Mus musculus Dqx1 (ATP-dependent RNA helicase homolog DQX1) [Q924H9]

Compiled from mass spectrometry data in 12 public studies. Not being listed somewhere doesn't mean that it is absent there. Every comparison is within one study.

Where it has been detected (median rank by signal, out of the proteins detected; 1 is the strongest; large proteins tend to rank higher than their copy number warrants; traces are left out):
* ileum; no. 3400 of 6100 (1 study)
* small intestine; no. 3900 of 6900 (1 study)
* intestine; no. 4500 of 8000 (1 study)
* proximal colon; no. 4000 of 5900 (1 study)
* liver; no. 4300 of 6800 (3 studies, 3100 to 4700)

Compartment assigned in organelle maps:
* cytoplasm (UniProt gives nucleus); liver

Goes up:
* 4 weeks vs 1 week of age [kidney of C57BL/6J mice]: 8.5× (n=10)
* CGI-58 ASO vs control ASO, both on CDAHFD [liver of mice fed a choline-deficient, L-amino acid-defined, high-fat diet]: 1.9× (n=6)
* hepatocyte Tsc1 knockout vs wild type [livers of adult female mice after 24 h fasting]: 1.4× (n=4)
* C26 tumour-bearing cachexia vs PBS control, both vehicle-treated [liver of adult male CD2F1 mice]: quantified only in cachexia vehicle (n=4)
* high-fat diet vs normal chow diet [liver of mice]: 1.8× (n=8)

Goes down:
* 4 weeks vs 1 week of age [liver of C57BL/6J mice]: 3× (n=10)
* IL-4 vs untreated [cultured primary mouse mast cells]: 1.6× (n=4)
* IgE and IL-4 vs untreated [cultured primary mouse mast cells]: 2× (n=4)
* IgE and IL-33 vs untreated [cultured primary mouse mast cells]: 1.5× (n=4)
* IL-4 and IL-33 vs untreated [cultured primary mouse mast cells]: 2.7× (n=4)
* IgE, IL-4 and IL-33 vs untreated [cultured primary mouse mast cells]: 3.3× (n=4)